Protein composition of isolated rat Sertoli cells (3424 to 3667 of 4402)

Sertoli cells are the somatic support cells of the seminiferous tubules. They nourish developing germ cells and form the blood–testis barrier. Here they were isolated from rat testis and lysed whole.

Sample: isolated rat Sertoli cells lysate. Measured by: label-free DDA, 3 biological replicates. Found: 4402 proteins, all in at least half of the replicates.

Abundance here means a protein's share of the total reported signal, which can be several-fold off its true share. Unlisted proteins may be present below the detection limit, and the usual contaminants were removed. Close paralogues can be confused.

LOC100910056 (UHRF1-binding protein 1-like) [M0R8V0]: 7.3 ppm; Gins4 (DNA replication complex GINS protein SLD5) [G3V8B5]: 7.3 ppm; Aip (AH receptor-interacting protein) [Q5FWY5]: 7.3 ppm; Tcam1 (Tcam1 protein) [B2GV21]: 7.2 ppm; Pqbp1 (Polyglutamine-binding protein 1) [Q6PCT5]: 7.2 ppm; Uhrf1 (E3 ubiquitin-protein ligase UHRF1) [A0A0G2JT07]: 7.2 ppm; Aldh1l1 (Cytosolic 10-formyltetrahydrofolate dehydrogenase) [P28037]: 7.2 ppm; Ppp1r10 (Protein phosphatase 1, regulatory subunit 10) [A4QN30]: 7.2 ppm; Pym1 (PYM homolog 1, exon junction complex-associated factor) [D3ZGY1]: 7.2 ppm; Erbin (Erbb2-interacting protein) [M0R9T2]: 7.2 ppm; Slc12a6 (RCG27287, isoform CRA_b) [A0A0G2K6T0]: 7.2 ppm; Calu (Calumenin) [G3V6S3]: 7.2 ppm; Klhdc10 (Kelch domain-containing protein 10) [A0A0G2KB15]: 7.1 ppm; Trove2 (TROVE domain family, member 2) [D3ZRN5]: 7.1 ppm; Ppih (Peptidyl-prolyl cis-trans isomerase) [D4A5R0]: 7.1 ppm; Rybp (RING1 and YY1-binding protein) [F1M771]: 7.1 ppm; Gcc2 (GRIP and coiled-coil domain-containing protein 2) [A0A0H2UH94]: 7.1 ppm.
Dnah8 (Dynein, axonemal, heavy chain 8) [F1MAM6]: 7.1 ppm; Tmtc3 (Transmembrane and tetratricopeptide repeat containing 3 (Predicted), isoform CRA_a) [D3ZUJ8]: 7.1 ppm; Igf2bp2 (Insulin-like growth factor 2 mRNA-binding protein 2) [D3ZWZ6]: 7.1 ppm; Ninj1 (Ninjurin-1) [P70617]: 7.1 ppm; Spesp1 (Sperm equatorial segment protein 1) [A0JPP4]: 7.1 ppm; Tsc22d1 (TSC22 domain family protein 1) [P62501]: 7.1 ppm; Ftsj3 (pre-rRNA 2'-O-ribose RNA methyltransferase FTSJ3) [Q5RJT2]: 7.1 ppm; Dync2li1 (Cytoplasmic dynein 2 light intermediate chain 1) [Q6AY43]: 7 ppm; Sept10 (Septin-10) [A0A0G2K5F4]: 7 ppm; Inpp5k (Inositol polyphosphate-5-phosphatase K) [Q5XIU8]: 7 ppm; Fam208a (Family with sequence similarity 208, member A) [M0RAP6]: 7 ppm; Os9 (Protein OS-9) [Q5RKH6]: 7 ppm; Tyw1 (Radical S-adenosyl methionine and flavodoxin domains 1 (Predicted), isoform CRA_a) [B5DF48]: 7 ppm; Pnkp (Polynucleotide kinase 3'-phosphatase) [A0A0G2JUH4]: 7 ppm; Glb1l3 (Beta-galactosidase) [F1LQ73]: 7 ppm; Lyn (Tyrosine-protein kinase Lyn) [Q07014]: 6.9 ppm; Mgat1 (Alpha-1,3-mannosyl-glycoprotein 2-beta-N-acetylglucosaminyltransferase) [Q09325]: 6.9 ppm.
Ctbp2 (C-terminal-binding protein 2) [Q9EQH5]: 6.9 ppm; Nfia (Nuclear factor 1 A-type) [P09414]: 6.9 ppm; Agk (Acylglycerol kinase) [D3Z9L0]: 6.9 ppm; Prim2 (DNA primase large subunit) [O89044]: 6.9 ppm; Lgals7 (Galectin) [F8WG95]: 6.9 ppm; Chtf8 (Chromosome transmission fidelity protein 8 homolog isoform 2) [CTF8A_RAT]: 6.9 ppm; Acss3 (Acyl-CoA synthetase short-chain family member 3, mitochondrial) [A0A0G2K047]: 6.9 ppm; Rer1 (Protein RER1) [Q498C8]: 6.9 ppm; Brdt (Bromodomain testis-specific protein) [A0A0G2K4A3]: 6.9 ppm; Acp1 (Low molecular weight phosphotyrosine protein phosphatase) [P41498]: 6.9 ppm; Accs (1-aminocyclopropane-1-carboxylate synthase homolog) [F1LXH1]: 6.9 ppm; Gtf3c5 (General transcription factor IIIC subunit 5) [A1L1K6]: 6.9 ppm; Meioc (Meiosis-specific with coiled-coil domain) [D4A1P7]: 6.8 ppm; Bcas2 (BCAS2, pre-mRNA-processing factor) [B5DFM8]: 6.8 ppm; Rbm27 (RNA-binding motif protein 27) [F1M1R4]: 6.8 ppm; Prrc1 (Protein PRRC1) [G3V834]: 6.8 ppm; Pex3 (Peroxisomal biogenesis factor 3) [Q9JJK4]: 6.8 ppm.
Mrps5 (Mitochondrial ribosomal protein S5) [D3ZYT2]: 6.8 ppm; Nf1 (Neurofibromin) [A0A0G2JWL3]: 6.8 ppm, seen in 2 of 3; Hebp2 (Heme binding protein 2 (Predicted), isoform CRA_b) [D3ZHC4]: 6.8 ppm, seen in 2 of 3; Stx18 (Syntaxin-18) [Q68FW4]: 6.8 ppm; Camsap1 (Calmodulin-regulated spectrin-associated protein 1) [A0A0G2K5T1]: 6.8 ppm; Afg3l1 (Afg3l1 protein) [B5DEY1]: 6.8 ppm; Rnf20 (Ring finger protein 20) [D3ZYQ9]: 6.8 ppm; Ppp1cc (Serine/threonine-protein phosphatase) [Q6AYZ4]: 6.8 ppm; Prpf4b (Serine/threonine-protein kinase PRP4 homolog) [A0A0G2K249]: 6.8 ppm; H6pd (Hexose-6-phosphate dehydrogenase (Glucose 1-dehydrogenase) (Predicted), isoform CRA_b) [D4A7D7]: 6.7 ppm; Creb1 (Cyclic AMP-responsive element-binding protein 1) [P15337]: 6.7 ppm, seen in 2 of 3; Dolk (Dolichol kinase) [D3ZLM6]: 6.7 ppm; Gnb1 (Guanine nucleotide-binding protein G(I)/G(S)/G(T) subunit beta-1) [P54311]: 6.7 ppm; Tsr1 (RCG34104, isoform CRA_a) [D3ZEM8]: 6.7 ppm; Ivns1abp (Influenza virus NS1A binding protein (Predicted), isoform CRA_b) [A0A0G2K427]: 6.7 ppm; Kifc1 (Kinesin-like protein KIFC1) [Q5XI63]: 6.6 ppm; Igf2bp1 (Insulin-like growth factor 2 mRNA-binding protein 1) [Q8CGX0]: 6.6 ppm.
Cryl1 (Lambda-crystallin homolog) [Q811X6]: 6.6 ppm; Tial1 (Tia1 cytotoxic granule-associated RNA binding protein-like 1) [Q5BJN3]: 6.6 ppm; Psme3 (Glucose-6-phosphatase) [Q5FVM2]: 6.6 ppm; Pank4 (Pantothenate kinase 4) [G3V7T3]: 6.6 ppm; Fam76b (Family with sequence similarity 76, member B) [D3Z8B9]: 6.6 ppm; Actl11 (Actin-like 11) [M0R682]: 6.5 ppm; Rps4y2 (40S ribosomal protein S4) [D3ZX01]: 6.5 ppm; Smptb (Polypyrimidine tract-binding protein) [Q80XZ1]: 6.5 ppm; Nup58 (Nucleoporin p58/p45) [P70581]: 6.5 ppm; Wdr92 (RCG23253, isoform CRA_a) [B1WC85]: 6.5 ppm; Fank1 (Fibronectin type 3 and ankyrin repeat domains 1 protein) [A0A0H2UHP6]: 6.5 ppm; Abhd12 (Lysophosphatidylserine lipase ABHD12) [Q6AYT7]: 6.5 ppm; Fam188a (Family with sequence similarity 188, member A) [D3Z916]: 6.5 ppm; Acot8 (Acyl-coenzyme A thioesterase 8) [Q8VHK0]: 6.5 ppm; Usp48 (Uncharacterized protein) [A0A0G2JUQ8]: 6.5 ppm; Dock3 (Dedicator of cyto-kinesis 3) [F1M4N6]: 6.5 ppm; Nme7 (Nucleoside diphosphate kinase homolog 7) [Q9QXL7]: 6.5 ppm.
Gsta2 (Glutathione S-transferase alpha 2) [B6DYP7]: 6.5 ppm; Dnmt1 (DNA (cytosine-5)-methyltransferase) [F1LQT9]: 6.5 ppm; Palm2 (Paralemmin 2) [A0A096MIZ1]: 6.4 ppm; Tp53bp2 (Tumor protein p53-binding protein, 2) [F1M5H6]: 6.4 ppm; Ak7 (Adenylate kinase 7) [A0A0G2JZ71]: 6.4 ppm; Fscn1 (Fascin) [P85845]: 6.4 ppm; Mrps28 (Mitochondrial ribosomal protein S28) [A0A0G2K8L9]: 6.4 ppm; Gsdma (Gasdermin A) [D3ZA32]: 6.4 ppm; Fam114a2 (Uncharacterized protein) [D3ZC89]: 6.4 ppm; Ctcf (CCCTC-binding factor, isoform CRA_a) [A0A0H2UHP0]: 6.4 ppm; Pop1 (POP1 homolog, ribonuclease P/MRP subunit) [A0A0G2K4R5]: 6.4 ppm; Zwilch (Zwilch kinetochore protein) [D3ZG58]: 6.4 ppm; Tax1bp1 (Tax1-binding protein 1 homolog) [Q66HA4]: 6.4 ppm; Gripap1 (GRIP1-associated protein 1) [Q9JHZ4]: 6.4 ppm; Hspbp1 (Hsp70-binding protein 1) [Q6IMX7]: 6.4 ppm; Usp24 (Ubiquitin-specific peptidase 24) [F1LSM0]: 6.4 ppm; Dnajc8 (DnaJ homolog subfamily C member 8) [A0A0G2K751]: 6.4 ppm.
Rsf1 (Remodeling and spacing factor 1) [D3ZGQ8]: 6.4 ppm; Cdc20 (Cell division cycle protein 20 homolog) [Q62623]: 6.4 ppm; Axl (Axl receptor tyrosine kinase) [A0A0G2K2H0]: 6.4 ppm; Stx6 (Syntaxin-6) [Q63635]: 6.3 ppm; Lsm2 (LSM2 homolog, U6 small nuclear RNA and mRNA degradation-associated) [A0A0G2K8Q7]: 6.3 ppm; Mcrip1 (Mapk-regulated corepressor-interacting protein 1) [B0BN72]: 6.3 ppm; Mettl21a (Methyltransferase-like 21A) [D4A8Z5]: 6.3 ppm; Ccdc186 (Coiled-coil domain-containing 186) [A0A0G2K8K1]: 6.3 ppm; Drc1 (Dynein regulatory complex protein 1) [Q5XI65]: 6.3 ppm; Nfib (Nuclear factor 1) [O70185]: 6.3 ppm; Ap1s1 (Adaptor protein complex AP-1, sigma 1 (Predicted), isoform CRA_b) [B5DFI3]: 6.3 ppm; Smad4 (Mothers against decapentaplegic homolog 4) [O70437]: 6.3 ppm; Ndor1 (NADPH-dependent diflavin oxidoreductase 1) [D4ABT4]: 6.3 ppm; Cherp (Calcium homeostasis endoplasmic reticulum protein) [D3ZAX5]: 6.3 ppm; Dnaaf9 (Dynein axonemal assembly factor 9) [D3ZVN5]: 6.3 ppm; Bpgm (Phosphoglycerate mutase) [Q6P6G4]: 6.2 ppm; Ythdf1 (YTH N(6)-methyladenosine RNA-binding protein 1) [Q4V8J6]: 6.2 ppm.
Col22a1 (Collagen type XXII alpha 1 chain) [F1M897]: 6.2 ppm; Dab2 (Disabled homolog 2) [O88797]: 6.2 ppm; Cdk1 (Cyclin-dependent kinase 1) [P39951]: 6.2 ppm; Dhx29 (ATP-dependent RNA helicase DHX29) [D3ZHW0]: 6.2 ppm; Spata6 (RCG50182, isoform CRA_b) [G3V704]: 6.2 ppm; Gpam (Glycerol-3-phosphate acyltransferase 1, mitochondrial) [A0A0G2K2U7]: 6.2 ppm; LOC100359687 (Mitochondrial ribosomal protein L1-like) [A0A0G2JWU3]: 6.2 ppm; Dyx1c1 (Dyslexia susceptibility 1 candidate gene 1 protein homolog) [DYXC1_RAT]: 6.1 ppm; Wdr77 (Methylosome protein WDR77) [Q4QR85]: 6.1 ppm; Crnkl1 (Crooked neck-like protein 1) [A0A0G2K5Q2]: 6.1 ppm; Mrpl16 (Large ribosomal subunit protein uL16m) [Q5M818]: 6.1 ppm; Ubqln4 (Ubiquilin 4) [D4A3P1]: 6.1 ppm, seen in 2 of 3; Rai1 (Retinoic acid-induced 1) [A0A0G2K4G0]: 6.1 ppm; Tp53bp1 (Tumor protein p53-binding protein 1) [F1M842]: 6.1 ppm; Fn3krp (Fructosamine-3-kinase-related protein) [B2RYN1]: 6.1 ppm, seen in 2 of 3; Dynlrb1 (Dynein light chain roadblock-type 1) [P62628]: 6.1 ppm; Rpap1 (RNA polymerase II-associated protein 1) [Q3T1I9]: 6.1 ppm.
Nudcd3 (Nudcd3 protein) [Q32PY7]: 6 ppm; Pde6d (Phosphodiesterase 6D) [D3ZRD3]: 6 ppm; Arid1b (AT-rich interaction domain 1B) [F1LNP1]: 6 ppm; Stxbp6 (Syntaxin-binding protein 6) [D3ZCI5]: 6 ppm; Nid2 (Nidogen-2) [A0A0G2K3C8]: 6 ppm; Ccin (Calicin) [Q5XI58]: 6 ppm; Naa30 (N(alpha)-acetyltransferase 30, NatC catalytic subunit) [D3ZWS6]: 6 ppm; Nol8 (Nucleolar protein 8) [D4A6L3]: 6 ppm; Stau1 (Stau1 protein) [Q9ESY8]: 6 ppm; Samd4a (Protein Smaug homolog 1) [A0A0G2JUK8]: 6 ppm; Galnt3 (Polypeptide N-acetylgalactosaminyltransferase) [Q3T1J4]: 5.9 ppm; Arhgef11 (Rho guanine nucleotide exchange factor 11) [Q9ES67]: 5.9 ppm; Tekt4 (Tektin-4) [Q6AXV2]: 5.9 ppm; Sirt5 (NAD-dependent protein deacylase sirtuin-5, mitochondrial) [Q68FX9]: 5.9 ppm; Tfip11 (Tuftelin-interacting protein 11) [Q5U2Y6]: 5.9 ppm; Pask (PAS domain containing serine/threonine kinase) [Q5PQT0]: 5.9 ppm; Tbc1d21 (TBC1 domain family, member 21) [E9PT72]: 5.9 ppm.
Mre11a (MRE11 homolog A, double strand break repair nuclease) [G3V781]: 5.9 ppm; Fam98c (Family with sequence similarity 98, member C) [F1LQ27]: 5.9 ppm; Gtf2h3 (General transcription factor IIH subunit 3) [Q561R7]: 5.9 ppm; Gosr1 (Golgi SNAP receptor complex member 1) [Q62931]: 5.8 ppm; Smarcd2 (SWI/SNF-related matrix-associated actin-dependent regulator of chromatin subfamily D member 2) [O54772]: 5.8 ppm; Vamp4 (Vesicle-associated membrane protein 4) [A0A096MJ99]: 5.8 ppm; Hist3h2ba (Histone H2B) [D3ZNZ9]: 5.8 ppm; St5 (Suppression of tumorigenicity 5) [D4A9H6]: 5.8 ppm; Catspere (Catsper channel auxiliary subunit epsilon) [A0A0G2JTU5]: 5.8 ppm; Zfp512 (Zinc finger protein 512) [D3ZIF0]: 5.8 ppm; Fmn1 (Formin 1) [D3ZBI5]: 5.8 ppm; Ints2 (Integrator complex subunit 2) [A0A096MJ28]: 5.8 ppm; Csk (Tyrosine-protein kinase CSK) [P32577]: 5.8 ppm; Drg1 (Developmentally regulated GTP binding protein 1) [Q5I0F0]: 5.8 ppm; Cyp4f6 (Cytochrome P450 4F6) [P51871]: 5.7 ppm; Dnaja3 (DnaJ heat shock protein family (Hsp40) member A3) [A0A0G2K4Y1]: 5.7 ppm; Smarce1 (SWI/SNF-related matrix-associated actin-dependent regulator of chromatin subfamily E member 1) [A0A0G2K9C1]: 5.7 ppm.
Rpa3 (Replication protein A3) [D4A845]: 5.7 ppm; Cage1 (Cancer-associated gene 1 protein homolog) [Q66HB6]: 5.7 ppm; Slc7a6 (Y+L amino acid transporter 2) [D3ZMM8]: 5.7 ppm; Palm (Paralemmin-1) [Q920Q0]: 5.7 ppm; B4galnt1 (Beta-1,4 N-acetylgalactosaminyltransferase 1) [Q10468]: 5.7 ppm; Ncaph (Condensin complex subunit 2) [D4A8M7]: 5.7 ppm; Maged2 (Putative MAGE-like protein) [Q9EPI7]: 5.7 ppm; Ndufb7 (NADH dehydrogenase (Ubiquinone) 1 beta subcomplex, 7 (Predicted)) [D3ZLT1]: 5.6 ppm; Vrk1 (Vaccinia related kinase 1) [Q6AYA2]: 5.6 ppm; B3gat3 (Galactosylgalactosylxylosylprotein 3-beta-glucuronosyltransferase) [B2GV35]: 5.6 ppm; Cdca8 (Borealin) [Q6AXW0]: 5.6 ppm; Rint1 (RAD50 interactor 1) [D4A4T6]: 5.6 ppm; Rbbp4 (RB-binding protein 4, chromatin-remodeling factor) [B5DFB2]: 5.6 ppm; Cstf3 (Cleavage stimulation factor subunit 3) [F1M4W7]: 5.6 ppm; Cd2bp2 (CD2 antigen (Cytoplasmic tail) binding protein 2 (Predicted), isoform CRA_a) [B4F786]: 5.6 ppm; Hdac3 (Histone deacetylase 3) [Q6P6W3]: 5.6 ppm; Agl (Amylo-1, 6-glucosidase, 4-alpha-glucanotransferase (Glycogen debranching enzyme, glycogen storage disease type III) (Predicted), isoform CRA_a) [D4AEH9]: 5.6 ppm.
Msto1 (Misato 1, mitochondrial distribution and morphology regulator) [D3ZMW3]: 5.6 ppm; Rmdn3 (Regulator of microtubule dynamics protein 3) [Q66H15]: 5.6 ppm; Top3b (DNA topoisomerase) [D4A9Z2]: 5.6 ppm; Rabgap1l (RAB GTPase-activating protein 1-like) [D3ZKH6]: 5.5 ppm; Izumo4 (IZUMO family member 4) [D4ABT2]: 5.5 ppm; Zfp646 (Zinc finger protein 646) [A0A0G2KA68]: 5.5 ppm; Dido1 (Death inducer-obliterator 1) [D3ZWL9]: 5.5 ppm; Cenpu (Centromere protein U) [Q4V8G7]: 5.5 ppm; Uqcc1 (RCG37273, isoform CRA_a) [Q32Q54]: 5.5 ppm; Mrps2 (Mitochondrial ribosomal protein S2) [D3ZY44]: 5.5 ppm; Srsf5 (Serine/arginine-rich splicing factor 5) [Q09167]: 5.5 ppm; Anln (Anillin, actin-binding protein) [D4A0V6]: 5.5 ppm; Ggnbp1 (Gametogenetin-binding protein 1) [Q5J2D6]: 5.5 ppm; Brix1 (Ribosome biogenesis protein BRX1 homolog) [Q4QQT6]: 5.5 ppm; Abhd10 (Palmitoyl-protein thioesterase ABHD10, mitochondrial) [Q5I0K5]: 5.4 ppm; Kpna3 (Importin subunit alpha) [Q56R18]: 5.4 ppm; Rbm22 (Pre-mRNA-splicing factor RBM22) [Q4V7D7]: 5.4 ppm.
Mtpn (Myotrophin) [P62775]: 5.4 ppm; LOC691895 (Ferritin) [A0A0G2K1G6]: 5.4 ppm; LOC690206 (RIKEN cDNA 1700013G24 gene like) [D3ZYU7]: 5.4 ppm, seen in 2 of 3; Prpf31 (PRP31 pre-mRNA processing factor 31 homolog (Yeast) (Predicted)) [D3ZI68]: 5.4 ppm; Dap3 (Death-associated protein 3) [F7EZZ0]: 5.4 ppm; Aqr (Aqr protein) [A3KNA0]: 5.4 ppm; Dr1 (Protein Dr1) [Q5XI68]: 5.4 ppm; Pcf11 (PCF11 cleavage and polyadenylation factor subunit) [D3ZY40]: 5.4 ppm; Abl2 (Tyrosine-protein kinase) [F1M0N1]: 5.4 ppm; CA123_RAT (UPF0587 protein C1orf123 homolog): 5.4 ppm; Jagn1 (Protein jagunal homolog 1) [Q4KM64]: 5.3 ppm; Ythdf3 (YTH N(6)-methyladenosine RNA-binding protein 3) [D3ZIY3]: 5.3 ppm; Ccdc88a (Coiled coil domain-containing 88A) [D3ZYD7]: 5.3 ppm; Armc6 (Armadillo repeat-containing 6) [B2RYL4]: 5.3 ppm; Zfp655 (Zinc finger protein 655) [M0R415]: 5.3 ppm; Srp14 (RCG26543, isoform CRA_b) [B2RYW7]: 5.3 ppm; Rab30 (RAB30, member RAS oncogene family) [A0A0G2JTT4]: 5.3 ppm.
Trmt5 (tRNA (guanine(37)-N1)-methyltransferase) [A0A0G2JU45]: 5.3 ppm; C1qbp (Complement component 1 Q subcomponent-binding protein, mitochondrial) [O35796]: 5.3 ppm; Mrps31 (Small ribosomal subunit protein mS31) [B0BN56]: 5.3 ppm; Ddx50 (DExD-box helicase 50) [D3ZG48]: 5.2 ppm; LOC103690022 (Protein N-terminal asparagine amidohydrolase) [A0A0G2JWG0]: 5.2 ppm; Dicer1 (Dicer 1 ribonuclease III) [E9PU15]: 5.2 ppm; Sox30 (Transcription factor SOX-30) [F1M453]: 5.2 ppm, seen in 2 of 3; Prpf39 (Pre-mRNA-processing factor 39) [D4A5S9]: 5.2 ppm, seen in 2 of 3; Sec16a (SEC16 homolog A, endoplasmic reticulum export factor) [D3ZN76]: 5.2 ppm; Ssx2ip (Afadin- and alpha-actinin-binding protein) [Q8CGZ2]: 5.2 ppm; Lonp2 (Lon protease homolog 2, peroxisomal) [B2GUU4]: 5.2 ppm; Ccdc40 (Coiled-coil domain-containing 40) [A0A0G2JUV5]: 5.2 ppm, seen in 2 of 3; Ada (Adenosine deaminase) [Q920P6]: 5.2 ppm; LOC103694867 (Golgi associated, gamma adaptin ear containing, ARF binding protein 2) [A0A0G2JYM3]: 5.2 ppm; Gga1 (Golgi associated, gamma adaptin ear containing, ARF binding protein 1) [Q5FVF3]: 5.2 ppm; Ube1y1 (Ube1y1) [C9WPN5]: 5.2 ppm; Tex2 (Testis expressed gene 2) [G3V9L1]: 5.2 ppm.
Glyr1 (Cytokine-like nuclear factor N-PAC) [Q5RKH0]: 5.2 ppm; Rimbp3 (RIMS-binding protein 3) [D4A7Z1]: 5.2 ppm; Parn (Poly(A)-specific ribonuclease) [A0A0G2K386]: 5.2 ppm; Paip1 (Poly(A)-binding protein-interacting protein 1) [D3ZZF8]: 5.2 ppm; Arfgap3 (ADP-ribosylation factor GTPase-activating protein 3) [Q4KLN7]: 5.1 ppm; Zfand1 (Putative uncharacterized protein RGD1309519_predicted) [D3ZQI4]: 5.1 ppm, seen in 2 of 3.